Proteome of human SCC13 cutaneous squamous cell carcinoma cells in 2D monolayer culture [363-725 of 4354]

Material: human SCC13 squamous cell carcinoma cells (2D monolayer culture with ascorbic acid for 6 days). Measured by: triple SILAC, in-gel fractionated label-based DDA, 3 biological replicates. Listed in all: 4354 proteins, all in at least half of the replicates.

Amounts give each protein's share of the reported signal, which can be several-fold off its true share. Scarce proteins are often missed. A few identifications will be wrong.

rank	gene	abundance (%)
363	ATXN2L	0.051
364	CAVIN1	0.051
365	RANGAP1	0.051
366	CAPG	0.05
367	RTN4	0.05
368	EIF4G2	0.05
369	SLC7A5	0.05
370	LRRC59	0.05
371	SEPTIN7	0.05
372	TMPO	0.049
373	EPHA2	0.049
374	ACO2	0.049
375	EIF4H	0.049
376	ALDOC	0.049
377	RAB3GAP2	0.049
378	NASP	0.049
379	MCM4	0.049
380	IPO7	0.048
381	STAT1	0.048
382	SUMO2	0.048
383	RAB3GAP1	0.048
384	NAT10	0.048
385	GSPT1	0.048
386	EEF1A2	0.048
387	LGALS3BP	0.047
388	PRMT5	0.047
389	PSMC1	0.047
390	MCM7	0.047
391	PHB1	0.047
392	YARS1	0.047
393	LAP3	0.047
394	CAPRIN1	0.046
395	TXNDC5	0.046
396	CAST	0.046
397	ALDH7A1	0.046
398	MX1	0.046
399	CLUH	0.046
400	PSMD11	0.046
401	DDX39B	0.046
402	APEH	0.046
403	LAMB1	0.046
404	CORO1B	0.046
405	TCEA1	0.046
406	TALDO1	0.046
407	SDHA	0.046
408	RBMX	0.046
409	HECTD1	0.046
410	CACYBP	0.046
411	GMPS	0.046
412	ITGB1	0.046
413	ILF2	0.045
414	PXN	0.045
415	ANXA3	0.045
416	CS	0.045
417	MYO1B	0.045
418	UQCRC1	0.045
419	RPL19	0.045
420	NOP56	0.044
421	ITGB4	0.044
422	NDUFS1	0.044
423	HSD17B4	0.044
424	RTCB	0.044
425	PLCB3	0.044
426	U2AF2	0.044
427	SHMT2	0.044
428	LRRC47	0.043
429	SEC16A	0.043
430	KIF5B	0.043
431	RCN1	0.043
432	ACAT1	0.043
433	USP5	0.043
434	CPNE1	0.043
435	UGGT1	0.043
436	TTLL12	0.043
437	GNB2	0.042
438	AP2A1	0.042
439	FAM120A	0.042
440	NUP93	0.042
441	SUGT1	0.042
442	EIF3D	0.042
443	UBA2	0.042
444	FAM83H	0.042
445	COL12A1	0.042
446	TRIM29	0.042
447	FBL	0.042
448	NOP58	0.041
449	RBBP4	0.041
450	ADH5	0.041
451	RAD23B	0.041
452	SEPTIN11	0.041
453	TRIM25	0.041
454	TRIP6	0.041
455	BUB3	0.041
456	MACROH2A1	0.041
457	STRAP	0.04
458	SRP68	0.04
459	RALY	0.04
460	NOP2	0.04
461	SCFD1	0.04
462	CAPN2	0.04
463	ANLN	0.039
464	LARP1	0.039
465	ECPAS	0.039
466	IST1	0.039
467	JUP	0.039
468	FARSB	0.039
469	DNM1L	0.039
470	PSMA1	0.039
471	DPP3	0.039
472	PRRC2A	0.039
473	TXNL1	0.039
474	PPP1R12A	0.039
475	BASP1	0.038
476	HNRNPH3	0.038
477	IGF2R	0.038
478	SLC25A3	0.038
479	EEF1B2	0.038
480	ABCF2	0.038
481	ARPC2	0.038
482	HEATR1	0.038
483	TCERG1	0.038
484	XPO1	0.038
485	ECH1	0.038
486	ACACA	0.038
487	MTDH	0.037
488	TUBA4A	0.037
489	EPS8L2	0.037
490	EIF3L	0.037
491	RPL13A	0.037
492	CRYBG1	0.037
493	TP53BP1	0.037
494	PFKP	0.037
495	NSUN2	0.037
496	DDX42	0.037
497	ETFA	0.037
498	TJP1	0.037
499	FKBP5	0.036
500	PRPF6	0.036
501	USP14	0.036
502	ALDH9A1	0.036
503	LAD1	0.036
504	RPL15	0.036
505	IFIT3	0.036
506	HMGCS1	0.036
507	DNM2	0.036
508	OTUB1	0.036
509	SLC25A5	0.036
510	ANXA4	0.036
511	LONP1	0.036
512	ARID1A	0.036
513	IFIT1	0.036
514	HNRNPUL1	0.035
515	PGM1	0.035
516	SEC24C	0.035
517	PNP	0.035
518	PAK2	0.035
519	FH	0.035
520	ATP6V1B2	0.035
521	USO1	0.035
522	MSH6	0.035
523	VAT1	0.035
524	KHDRBS1	0.035
525	PGAM1	0.035
526	GLUD1/GLUD2	0.035
527	TRIP12	0.035
528	SLC25A13	0.035
529	ALPP	0.035
530	ETF1	0.035
531	FXR1	0.035
532	IPO9	0.034
533	OAS3	0.034
534	FDPS	0.034
535	SF1	0.034
536	MARCKS	0.034
537	PSMA4	0.034
538	AHSA1	0.034
539	PRDX1	0.034
540	WDHD1	0.034
541	ENAH	0.034
542	TMX1	0.034
543	ATP5F1C	0.034
544	DDX47	0.033
545	DEK	0.033
546	WARS1	0.033
547	RPL14	0.033
548	SRPK1	0.033
549	LUZP1	0.033
550	EIF3F	0.033
551	FARSA	0.033
552	TNPO1	0.033
553	LAMP1	0.033
554	ASS1	0.032
555	GSR	0.032
556	MAT2A	0.032
557	SART1	0.032
558	GFPT1	0.032
559	ERO1A	0.032
560	DBNL	0.032
561	SEPTIN2	0.032
562	SUPT5H	0.032
563	GPD2	0.032
564	RCC1	0.032
565	USP15	0.032
566	ZFR	0.032
567	KRT1	0.032
568	UGP2	0.032
569	POLR2B	0.032
570	PSMD4	0.032
571	RPL18	0.032
572	USP7	0.032
573	PITRM1	0.032
574	FLII	0.032
575	PSME2	0.032
576	CAPZA1	0.031
577	H2BC13/H2BC14/H2BC15/…	0.031
578	NUP214	0.031
579	HDAC1	0.031
580	CHORDC1	0.031
581	CORO1C	0.031
582	OAT	0.031
583	NAP1L4	0.031
584	DBN1	0.031
585	MAPRE1	0.031
586	ATP6V1A	0.031
587	USP10	0.031
588	DLST	0.031
589	EWSR1	0.031
590	CDC16	0.031
591	CNOT1	0.031
592	NUP98	0.031
593	DHX29	0.031
594	RIF1	0.03
595	TES	0.03
596	MYO1E	0.03
597	NSFL1C	0.03
598	CTPS1	0.03
599	PSMC5	0.03
600	PSMA6	0.03
601	RPL10	0.03
602	EIF3J	0.03
603	ANXA7	0.03
604	PPP1R13L	0.029
605	PABPC4	0.029
606	EIF2A	0.029
607	NIBAN2	0.029
608	DDX6	0.029
609	EIF3E	0.029
610	POR	0.029
611	UNC45A	0.029
612	YLPM1	0.029
613	YTHDF3	0.029
614	XRN2	0.029
615	ACSS2	0.029
616	PSMD13	0.029
617	NRDC	0.029
618	ITGA2	0.029
619	ALDH18A1	0.029
620	FEN1	0.029
621	PSMA7	0.029
622	SEC61A1/SEC61A2	0.029
623	XPO7	0.029
624	SART3	0.029
625	USP9X	0.029
626	ASPH	0.029
627	GTPBP4	0.029
628	HSPG2	0.029
629	ARPC1B	0.028
630	LRRFIP1	0.028
631	EIF3H	0.028
632	UGDH	0.028
633	NOMO2/NOMO3	0.028
634	NUP133	0.028
635	DHCR7	0.028
636	STOML2	0.028
637	DIS3	0.028
638	RIGI	0.028
639	ELAVL1	0.028
640	UQCRC2	0.028
641	PSME1	0.028
642	WNK1	0.028
643	LSS	0.028
644	PDCD11	0.028
645	DNAJA2	0.028
646	MYBBP1A	0.027
647	SPAG9	0.027
648	ARHGDIA	0.027
649	TPD52L2	0.027
650	PFKM	0.027
651	RRM1	0.027
652	YWHAH	0.027
653	PPP1CA	0.027
654	SNRPA	0.027
655	LMO7	0.027
656	ANXA6	0.027
657	ACTR2	0.027
658	ACAT2	0.027
659	SLK	0.027
660	ATAD3A	0.027
661	MTREX	0.027
662	HMGB1/HMGB1P1	0.027
663	PSMD12	0.027
664	TOP2B	0.027
665	UBR4	0.026
666	BCAP31	0.026
667	INF2	0.026
668	SMARCC2	0.026
669	API5	0.026
670	CBR1	0.026
671	ANXA8	0.026
672	PAFAH1B1	0.026
673	ADSS2	0.026
674	EIF5	0.026
675	GLS	0.026
676	CDK2	0.026
677	GLRX3	0.026
678	CTSD	0.026
679	SCRIB	0.026
680	SF3A3	0.026
681	DYNC1LI1	0.026
682	PPM1G	0.026
683	SNW1	0.026
684	CD44	0.026
685	GOT1	0.026
686	BZW1	0.026
687	PSMC6	0.025
688	PPP2R2A	0.025
689	U2AF1/U2AF1L4	0.025
690	ARHGEF1	0.025
691	TPM3	0.025
692	H2AC20/H2AC18	0.025
693	HP1BP3	0.025
694	CTNNB1	0.025
695	FHL2	0.025
696	NES	0.025
697	PDLIM7	0.025
698	SARS1	0.025
699	DHX30	0.025
700	DCTN1	0.025
701	TOP2A	0.025
702	HDAC2	0.025
703	EPB41L2	0.025
704	KDM3B	0.024
705	TUBB6	0.024
706	ZC3H14	0.024
707	SUCLA2	0.024
708	TOMM70	0.024
709	ANP32A	0.024
710	EDC4	0.024
711	PLAA	0.024
712	RPN2	0.024
713	NUP205	0.024
714	CEP170	0.024
715	SKIC3	0.024
716	KLC1	0.024
717	ESD	0.023
718	PML	0.023
719	CLINT1	0.023
720	ANXA11	0.023
721	CDK1	0.023
722	TUBB3	0.023
723	GMPPB	0.023
724	XAB2	0.023
725	STAU1	0.023